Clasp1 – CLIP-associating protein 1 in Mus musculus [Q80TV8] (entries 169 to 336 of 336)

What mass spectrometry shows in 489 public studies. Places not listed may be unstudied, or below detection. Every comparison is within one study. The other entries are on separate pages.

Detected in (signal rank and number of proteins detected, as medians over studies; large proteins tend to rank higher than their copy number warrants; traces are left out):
- bone marrow; #3200 of 7600 (2 studies, 3100 to 3200)
- microglia; #3000 of 6600 (6 studies, 1600 to 4600)
- gastrocnemius muscle; #2500 of 4700 (2 studies, 2400 to 2600)
- fetal liver HSPCs; #2300 of 3800 (1 study)
- forebrain excitatory neurons; #2600 of 4700 (1 study)
- stomach; #3300 of 7700 (3 studies, 3100 to 4100)
- gastric epithelial cells; #2500 of 4400 (1 study)
- colon epithelium (Mus musculus with Citrobacter rodentium); #3000 of 6300 (1 study)
- MIN6 cells; #3500 of 8300 (1 study)
- AML12 cells; #2400 of 4100 (3 studies, 1700 to 3000)
- hippocampal CA pyramidal cell layer; #2300 of 3800 (1 study)
- cancer-associated fibroblasts; #2900 of 5500 (1 study)
- spermatocytes; #3200 of 7000 (1 study)
- osteoclasts; #2300 of 3400 (1 study)
- kidney; #3200 of 6700 (9 studies, middle half 2400 to 3500)
- ovary; #3300 of 6900 (2 studies, 2300 to 4300)
- Hoxb8-derived neutrophils; #2500 of 3900 (1 study)
- brain endothelial cells; #3400 of 7200 (1 study)
- pancreatic cancer organoids; #2900 of 5100 (1 study)
- immortalized bone marrow-derived macrophages; #3100 of 5400 (2 studies, 2700 to 3400)
- aorta; #2900 of 4800 (1 study)
- circle of Willis; #2700 of 4000 (1 study)
- GT1-7 cells; #2600 of 3700 (1 study)
- J774A.1 cells; #3300 of 5900 (1 study)
- pancreas; #3700 of 7400 (2 studies, 3500 to 4000)
- γδT17 cells; #3400 of 6100 (1 study)
- preMegE bone marrow progenitors; #2800 of 4200 (1 study)
- lineage-negative bone marrow cells; #2800 of 4000 (1 study)
- femur; #3500 of 6200 (1 study)
- CD4+ T cells; #3800 of 7100 (6 studies, 1900 to 4900)
- liver; #3600 of 6600 (25 studies, middle half 2700 to 4000)
- pelvis; #3600 of 6100 (1 study)
- hematopoietic progenitor cells; #3700 of 6600 (1 study)
- calvaria; #3100 of 4600 (1 study)
- immortalized macrophages; #3200 of 4900 (1 study)
- BV-2 cells; #3600 of 6200 (3 studies, 2100 to 4200)
- intestinal organoids; #3400 of 5300 (2 studies, 3000 to 3700)
- forearm bone; #3700 of 6400 (1 study)
- gonadal white adipocytes; #4100 of 7600 (1 study)
- visceral adipose tissue; #4400 of 8700 (1 study)
- subcutaneous adipose tissue; #4400 of 8700 (1 study)
- preosteoclasts; #3600 of 5600 (1 study)
- small cell lung cancer cells; #3700 of 5700 (1 study)
- brown adipose tissue; #3800 of 6000 (3 studies, 1900 to 4100)
- cultured microglia; #4300 of 7000 (1 study)
- small intestine; #4000 of 6000 (2 studies, 3500 to 4400)
- large intestine; #4600 of 7300 (1 study)
- kidney tubules; #4400 of 6600 (1 study)
- Hepa 1-6 cells; #4900 of 7800 (1 study)
- peritoneal macrophages; #4700 of 6800 (1 study)

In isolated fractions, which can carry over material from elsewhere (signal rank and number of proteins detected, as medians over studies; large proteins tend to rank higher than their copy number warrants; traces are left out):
- spinal cord, insoluble fraction; #230 of 3800 (1 study)
- cerebral cortex, synaptoneurosomes; #410 of 8600 (1 study)
- brain and spinal cord, myelin; #460 of 4400 (1 study)
- embryonic stem cells, mitotic chromosomes; #390 of 3100 (1 study)
- brain, membranes; #490 of 4300 (2 studies, 490 to 500)
- primary myoblasts, cytoplasm; #540 of 3800 (1 study)
- heart left ventricle, soluble fraction; #560 of 3800 (1 study)
- cerebral cortex, synaptic fraction; #400 of 1700 (1 study)
- striatum, synaptosomes; #860 of 7800 (1 study)
- heart, membranes; #690 of 4900 (1 study)
- neocortex, 80S ribosomes; #520 of 2200 (1 study)
- C2C12 cells, cytoplasm; #1000 of 6900 (1 study)
- embryonic fibroblasts, chromatin gradient fraction 4; #550 of 1900 (1 study)
- retina outer nuclear layer, outer nuclear layer; #750 of 3200 (1 study)
- embryonic stem cells, nucleus; #870 of 3100 (1 study)
- cerebral cortex, cytosol; #1600 of 8200 (1 study)
- hippocampus, cytosol; #1600 of 7800 (1 study)
- embryonic stem cells, nuclear extract; #1100 of 3800 (1 study)
- gastrocnemius muscle, soluble fraction; #1200 of 4300 (1 study)
- pluripotent stem cells, chromatin; #1400 of 5600 (1 study)
- bone marrow, cytoplasm; #1700 of 8000 (1 study)
- brain endothelial cells, extracellular vesicles; #1400 of 4900 (1 study)
- bone marrow, membranes; #2000 of 8900 (1 study)
- cerebral cortex, synaptosomes; #2000 of 8100 (1 study)
- hippocampus, synaptosomes; #2100 of 8100 (1 study)

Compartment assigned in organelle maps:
- cytoplasm; liver

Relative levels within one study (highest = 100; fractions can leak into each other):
- brain 100, kidney 31, liver 24
- liver 100, brain 100, kidney 43
- brain 100, lung 54, bone marrow 53, spleen 45, down to kidney 22
- sciatic nerve 100, dorsal root ganglion 35, dorsal spinal cord 30, paw skin 14

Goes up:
- LPS + IL-4 stimulation vs naive — primary B cells from mouse lymph nodes, activated in culture — 4.2x (n=3)
- activated vs naive — primary B cells from mouse lymph nodes — 2.5x (n=3)
- LPS and IL-4 (24 h) vs naive — CD19+ B cells sorted from lymph nodes of adult C57BL/6 mice — 2.2x (n=3)
- anti-CD40 (40 h) vs naive — B cells purified from lymph nodes of adult C57BL/6 mice — 1.9x (n=3)
- anti-CD40 + IL-4 (40 h) vs naive — B cells purified from lymph nodes of adult C57BL/6 mice — 3.1x (n=3)
- anti-IgM (40 h) vs naive — B cells purified from lymph nodes of adult C57BL/6 mice — 4.1x (n=3)
- anti-IgM + anti-CD40 (40 h) vs naive — B cells purified from lymph nodes of adult C57BL/6 mice — 4.3x (n=3); this study has 2 more such comparisons
- CD3/CD28 stimulation for 48 h vs not stimulated, Foxk1 knockout — CD8+ T cells from wild-type mice — 3.5x (n=4)
- serum/LIF steady state vs 2iL ground state — mouse E14Tg2a embryonic stem cells — 1.8x (n=3)
- 120 h vs 0 h — mouse embryonic stem cell-derived gastruloids — 1.8x (n=3)
- LPS (6 h) vs untreated, in MARCKS knockout cells — immortalized mouse macrophages with CRISPR MARCKS knockout — 2.1x (n=3)
- LPS (24 h) vs untreated, in MARCKS knockout cells — immortalized mouse macrophages with CRISPR MARCKS knockout — 2.2x (n=3)
- ethanol vs untreated, in wild-type cells — mouse kidney medullary (KM) cells — 2.2x (n=3)
- ethanol vs untreated, in Bbs4 knockout cells — mouse kidney medullary (KM) cells — 3.1x (n=3)
- hepatocyte Tsc1 knockout with RagA GTP vs wild type — livers of adult female mice after 24 h fasting — 1.3x (n=4)
- hepatocyte-specific Atg7 knockout vs control — cytoplasmic fraction of livers from 3-month-old C57BL/6 mice — 2.2x
- hepatocyte Atg7 knockout with p62 S351A vs control — cytoplasmic fraction of livers from 3-month-old C57BL/6 mice — 1.6x
- hepatocyte Atg7 knockout with p62 T352A vs control — cytoplasmic fraction of livers from 3-month-old C57BL/6 mice — 1.6x
- 4F mini-oocytes (day 21) vs in vivo fully grown oocytes — oocyte-like cells (mini-oocytes) induced in culture from mouse embryonic stem cells vs fully grown oocytes collected from ovaries of mice — 2.7x (n=3)
- 8F mini-oocytes (day 21) vs in vivo fully grown oocytes — oocyte-like cells (mini-oocytes) induced in culture from mouse embryonic stem cells vs fully grown oocytes collected from ovaries of mice — 1.9x (n=3)
- E17 vs E15.5 — polysome fraction from neocortex of CD-1 mice — 1.6x (n=3)
- Ube2h conditional knockout vs wild type — sorted blood reticulocytes of mice — 1.7x (n=3)
- Ube2h conditional knockout (Vav1-Cre) vs wild type — sorted blood reticulocytes of mice — 1.8x (n=3)
- Maea conditional knockout (Vav1-Cre) vs wild type — sorted blood reticulocytes of mice — 2.1x (n=2)
- dietary restriction vs ad libitum feeding — small intestinal crypts of young mice — 2.2x (n=4)
- smooth muscle-specific LRP1 knockout vs wild type — superior mesenteric artery of 14-week-old mice — 12x (n=4)

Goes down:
- quizartinib (24 h) vs untreated — mouse Ba/F3 cells expressing FLT3-ITD with the insertion in the juxtamembrane domain — 1.6x (n=4)
- Zbed6 knockout vs wild type — C2C12 mouse myoblast cells — 1.7x
- Acly shRNA knockdown vs control — mouse C3H10T1/2 cells — 1.5x (n=3)
- epiblast-like cells (48 h differentiation) vs naive embryonic stem cells, both wild type — epiblast-like cells differentiated for 48 h from mouse J1 embryonic stem cells vs naive mouse J1 embryonic stem cells cultured in 2i/LIF — 1.9x (n=3)
- day 4 neutrophils vs day 0 progenitors, control cells — neutrophils differentiated from mouse Hoxb8 cells for 4 days vs mouse Hoxb8 cell-derived progenitors, before differentiation — 1.7x (n=3)
- differentiated enterocyte-like state (Wnt inhibition with IWP-2) vs crypt-like state (Wnt stimulation with CHIR99021) — mini-gut organoids grown from mouse Lgr5+ intestinal stem cells in Matrigel — 1.6x (n=3)
- differentiated (Wnt inhibition, IWP-2) vs crypt-like (Wnt stimulation, CHIR99021) — mini-gut organoids grown in Matrigel from mouse Lgr5+ intestinal stem cells — 1.6x (n=3)
- valinomycin vs vehicle — mouse NIH-3T3 fibroblasts — 1.6x (n=3)
- Mov10l1 conditional knockout vs littermate control — testes of adult mice — 2.4x (n=5)

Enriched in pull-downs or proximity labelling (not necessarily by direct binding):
- HDAC6 pull-down in wild-type vs HDAC6 knockout cells, both infected with influenza A virus — anti-HDAC6 pull-downs from mouse fibroblast cells — 15x (n=3)

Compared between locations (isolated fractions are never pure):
- MoVes vs large EVs — extracellular vesicles from mouse 4T1 breast cancer cells — 2x lower (n=3)
- isolated brain endothelial cells vs full brain tissue — Mus musculus — 2.7x lower (n=4)
- BFP-positive vs reporter-negative cells — FACS-sorted cells from mouse embryonic stem cell-derived gastruloids — 1.6x lower (n=3)
- kidney vs brain — Mus musculus — 3.3x lower (n=2)
- kidney vs brain — Mus musculus — 2.4x lower (n=2)
- liver vs brain — Mus musculus — 4.2x lower (n=2)
- lung vs liver, ZT7 — Mus musculus nuclear extract — 1.8x higher (n=3)
- lung vs liver, ZT10 — Mus musculus nuclear extract — 3x higher (n=3)
- preCFU-E vs preMegE, both wild type — Mus musculus — 1.6x higher (n=3)
- outer nuclear layer vs photoreceptor segments, in control mice — Mus musculus — 3.1x higher (n=6)
- exosomes vs parental cell lysate — Mus musculus T-cell blasts — 8.6x lower (n=3)

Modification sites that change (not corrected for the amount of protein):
- S1088 phosphorylation (Q80TV8): LY2090314 (100 nM, 20 min) vs DMSO — mouse 3T3-L1 adipocytes differentiated in culture — 2.2x lower (n=4)
- S1088 phosphorylation (Q80TV8): insulin (100 nM, 10 min) vs no insulin, in control cells — mouse 3T3-L1 adipocytes differentiated in culture — 2.5x lower (n=6)
- S1088 phosphorylation (Q80TV8): insulin (100 nM, 10 min) vs no insulin, in MPQ-treated cells — mouse 3T3-L1 adipocytes differentiated in culture — 2.3x lower (n=4)
- S1088 phosphorylation (Q80TV8): chronic insulin vs untreated, both insulin-stimulated — mouse 3T3-L1 adipocytes differentiated in culture — 1.9x higher (n=4)
- S1088 phosphorylation (Q80TV8): quizartinib (24 h) vs untreated — mouse Ba/F3 cells expressing FLT3-ITD with the insertion in the juxtamembrane domain — 2x lower (n=4)
- S1088 phosphorylation (Q80TV8): enalapril and metoprolol vs saline, in sham-operated mice — left ventricle tissue of adult mice — 1.9x higher (n=6)
- S1088 phosphorylation (Q80TV8): day 3 vs day 1 after plating, Erk1 R84H — mouse NIH3T3 cell clones stably expressing human Erk1 — 2.3x lower (n=3)
- S1088 phosphorylation (Q80TV8): BVD-523 vs no inhibitor, Erk1 R84S, day 3 — mouse NIH3T3 cell clones stably expressing human Erk1 — 2.3x lower (n=3)
- S1184 phosphorylation (E9QNY9): high KCl (56 mM, 5 min) vs low KCl (5.6 mM, 5 min) — cultured hippocampal neurons from mouse embryos (DIV21) — 1.4x lower (n=4)
- S1193 phosphorylation (Q80TV8): dexamethasone vs untreated, both unstimulated — mouse 3T3-L1 adipocytes differentiated in culture — 1.6x lower (n=4)
- S1193 phosphorylation (Q80TV8): P301S (PS19) tauopathy model vs wild type — brain (anterior left hemisphere) of mice — 2x higher (n=4)
- S1193 phosphorylation (Q80TV8): HBSS starvation (1 h) vs fed DMEM, in ULK1-re-expressing cells — ULK1/ULK2 double knockout mouse embryonic fibroblasts — 1.8x higher (n=5)
- S1211 phosphorylation (E9QNY9): high KCl (56 mM, 5 min) vs low KCl (5.6 mM, 5 min) — cultured hippocampal neurons from mouse embryos (DIV21) — 1.3x lower (n=4)
- S1220 phosphorylation (Q80TV8): dexamethasone vs untreated, both unstimulated — mouse 3T3-L1 adipocytes differentiated in culture — 1.7x lower (n=4)
- S246 phosphorylation (Q80TV8): 450 mOsm/l medium vs 350 mOsm/l control, both at 37 °C — quiescent primary lung fibroblasts from mice, grown to confluence in culture — 2x higher (n=2)
- S557 phosphorylation (Q80TV8): HBSS starvation (1 h) vs fed DMEM, in ULK1-re-expressing cells — ULK1/ULK2 double knockout mouse embryonic fibroblasts — 8.8x higher (n=5)
- S558 phosphorylation (Q80TV8): 4OHT induction of cRAF-ErT2 (2 h) vs non-induced, both with DMSO — Erk1-knockout, Erk2-null mouse embryonic stem cells expressing analogue-sensitive Erk2 Q103A and inducible cRAF-ErT2 — 1.8x lower (n=3)
- S558 phosphorylation (Q80TV8): 1-NM-PP1 vs DMSO pretreatment, both with 4OHT induction — Erk1-knockout, Erk2-null mouse embryonic stem cells expressing analogue-sensitive Erk2 Q103A and inducible cRAF-ErT2 — 1.5x higher (n=3)
- S559 phosphorylation (Q80TV8): 72 h of epiblast-like cell induction vs untreated — mouse embryonic stem cells (E14TG2a) differentiated towards epiblast-like cells — 6.9x higher (n=4)
- S559 phosphorylation (Q80TV8): 32 °C vs 37 °C, both in 350 mOsm/l medium — quiescent primary lung fibroblasts from mice, grown to confluence in culture — 1.9x higher (n=2)
- S562 phosphorylation (Q80TV8): JAK2 V617F vs wild-type JAK2, both untreated — mouse Ba/F3 pro-B cells expressing JAK2 — quantified only in WT untreated (n=4)
- S588 phosphorylation (Q80TV8): LY2090314 (100 nM, 20 min) vs DMSO — mouse 3T3-L1 adipocytes differentiated in culture — 1.9x higher (n=4)
- S594 phosphorylation (Q80TV8): JAK2 V617F vs wild-type JAK2, both untreated — mouse Ba/F3 pro-B cells expressing JAK2 — 1.7x higher (n=4)
- S594 phosphorylation (Q80TV8): enalapril and metoprolol vs saline, in sham-operated mice — left ventricle tissue of adult mice — 2.1x higher (n=6)
- S594 phosphorylation (Q80TV8): 32 °C vs 37 °C, both in 350 mOsm/l medium — quiescent primary lung fibroblasts from mice, grown to confluence in culture — 2.7x lower (n=2)
- S594 phosphorylation (Q80TV8): day 3 vs day 1 after plating, Erk1 R84H — mouse NIH3T3 cell clones stably expressing human Erk1 — 7.8x lower (n=3)
- S594 phosphorylation (Q80TV8): BVD-523 vs no inhibitor, Erk1 R84S, day 3 — mouse NIH3T3 cell clones stably expressing human Erk1 — 6x lower (n=3)
- S600 phosphorylation (Q80TV8): dexamethasone vs untreated, both unstimulated — mouse 3T3-L1 adipocytes differentiated in culture — 1.6x lower (n=4)
- S600 phosphorylation (Q80TV8): 450 mOsm/l medium vs 350 mOsm/l control, both at 37 °C — quiescent primary lung fibroblasts from mice, grown to confluence in culture — 1.4x higher (n=2)
- S600 phosphorylation (Q80TV8): day 3 vs day 1 after plating, Erk1 R84H — mouse NIH3T3 cell clones stably expressing human Erk1 — 5.5x lower (n=3)
- S649 phosphorylation (E9QNY9): high KCl (56 mM, 5 min) vs low KCl (5.6 mM, 5 min) — cultured hippocampal neurons from mouse embryos (DIV21) — 1.7x lower (n=4)
- S677 phosphorylation (E9QNY9): high KCl (56 mM, 5 min) vs low KCl (5.6 mM, 5 min) — cultured hippocampal neurons from mouse embryos (DIV21) — 1.4x lower (n=4)
- S778 phosphorylation (Q80TV8): insulin stimulation vs no insulin, both untreated — 3T3-L1 adipocytes differentiated in culture from fibroblasts — 1.9x lower (n=4)
- S792 phosphorylation (Q80TV8): insulin (100 nM, 10 min) vs no insulin, in control cells — mouse 3T3-L1 adipocytes differentiated in culture — 1.7x lower (n=6)
- S792 phosphorylation (Q80TV8): insulin (100 nM, 10 min) vs no insulin, in MPQ-treated cells — mouse 3T3-L1 adipocytes differentiated in culture — 2.3x lower (n=4)
- S794 phosphorylation (Q80TV8): LY2090314 (100 nM, 20 min) vs DMSO — mouse 3T3-L1 adipocytes differentiated in culture — 3.7x lower (n=4)
- S794 phosphorylation (Q80TV8): dexamethasone vs untreated, both unstimulated — mouse 3T3-L1 adipocytes differentiated in culture — 1.9x lower (n=4)
- S794 phosphorylation (Q80TV8): 450 mOsm/l medium vs 350 mOsm/l control, both at 37 °C — quiescent primary lung fibroblasts from mice, grown to confluence in culture — 1.4x higher (n=2)
- S820 phosphorylation (Q80TV8): 32 °C vs 37 °C, both in 350 mOsm/l medium — quiescent primary lung fibroblasts from mice, grown to confluence in culture — 1.3x higher (n=2)
- T708 phosphorylation (Q80TV8): HBSS starvation (1 h) vs fed DMEM, in ULK1-re-expressing cells — ULK1/ULK2 double knockout mouse embryonic fibroblasts — 1.6x higher (n=5)
- T761 phosphorylation (Q80TV8): pilocarpine-induced status epilepticus vs mock treatment, both 4 h after, diazepam given to both — hippocampus of adult male C57BL/6N mice — 1.3x lower (n=4)